## BioID of the PDZ-LIM protein PDLIM5 in mouse pancreatic fibroblasts

PDLIM5 (also called ENH) is a PDZ and LIM domain protein that binds α-actinin on actin stress fibres. It was expressed as a fusion with the biotin ligase BirA* in immortalised mouse pancreatic fibroblasts (im-PSC-C2), and the cells were labelled with biotin after adhering to plastic. Proteins captured on streptavidin were compared with those from a BirA*-only control.

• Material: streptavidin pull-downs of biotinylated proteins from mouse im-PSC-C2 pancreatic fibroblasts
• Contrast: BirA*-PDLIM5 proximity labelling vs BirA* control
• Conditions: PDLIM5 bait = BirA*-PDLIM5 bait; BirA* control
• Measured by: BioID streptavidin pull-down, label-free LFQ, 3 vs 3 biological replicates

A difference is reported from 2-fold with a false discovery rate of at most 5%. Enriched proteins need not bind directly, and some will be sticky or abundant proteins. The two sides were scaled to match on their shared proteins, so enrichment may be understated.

Of 284 proteins tested, 33 were enriched.

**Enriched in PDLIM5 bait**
• Micall2 – MICAL-like protein 2  110x, 3/3 agree
• Actn4 – Alpha-actinin-4  26x, 3/3 agree
• Palld – Palladin  19x, 3/3 agree
• Pdlim1 – PDZ and LIM domain protein 1  11x, 3/3 agree
• Pdlim5 – PDZ and LIM domain protein 5  7.6x, 3/3 agree
• Zyx – Zyxin  6.9x, 3/3 agree
• Shroom4 – Protein Shroom4  5.2x, 3/3 agree
• Mif – Macrophage migration inhibitory factor  4.3x, 3/3 agree
• Cnn3 – Calponin-3  4x, 3/3 agree
• Luzp1 – Leucine zipper protein 1  3.8x, 3/3 agree
• Tjp1 – Tight junction protein 1  3.5x, 3/3 agree
• Lama5 – Laminin subunit alpha-5  3.4x, 3/3 agree
• Prdx4 – Peroxiredoxin-4  2.7x, 3/3 agree
• Ppp2r2d – Serine/threonine-protein phosphatase 2A 55 kDa regulatory subunit B delta isoform  2.6x, 2/2 agree
• Cnn2 – Calponin-2  2.5x, 3/3 agree
• Lpp – Lipoma-preferred partner homolog  2.4x, 3/3 agree
• Lox – Protein-lysine 6-oxidase  2.4x, 3/3 agree
• Prdx1 – Peroxiredoxin-1  2.3x, 3/3 agree
• Gpc6 – Glypican-6  2.3x, 2/2 agree
• Bgn – Biglycan  2.2x, 3/3 agree
• Lima1 – LIM domain and actin-binding protein 1  2.2x, 3/3 agree
• Kank2 – KN motif and ankyrin repeat domain-containing protein 2  2.2x, 3/3 agree
• Tjp2 – Tight junction protein 2  2.1x, 3/3 agree

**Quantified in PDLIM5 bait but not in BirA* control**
• Sipa1l1 – Signal-induced proliferation-associated 1-like protein 1  3/3 replicates
• Cttnbp2nl – CTTNBP2 N-terminal-like protein  3/3 replicates
• Actn1 – Alpha-actinin-1  3/3 replicates
• Lmo7 – LIM domain only 7  3/3 replicates
• Col8a1 – Collagen alpha-1(VIII) chain  3/3 replicates
• Arhgap21 – Rho GTPase-activating protein 21  3/3 replicates
• Pdlim7 – PDZ and LIM domain protein 7  3/3 replicates
• Synpo – Synaptopodin  3/3 replicates
• Sipa1l3 – Signal-induced proliferation-associated 1-like protein 3  3/3 replicates
• Pfn2 – Profilin-2  3/3 replicates

The strongest hits include MICAL-L2 and actin stress-fibre proteins: α-actinin-1 and -4, palladin and other PDZ-LIM proteins (PDLIM1, PDLIM7), with synaptopodin and calponins also enriched; core integrin machinery is not prominent among them. Some secreted matrix proteins (biglycan, lysyl oxidase, laminin α5) are mildly enriched and collagen VIII is detected only with the bait; a cytoplasmic bait is unlikely to label them directly.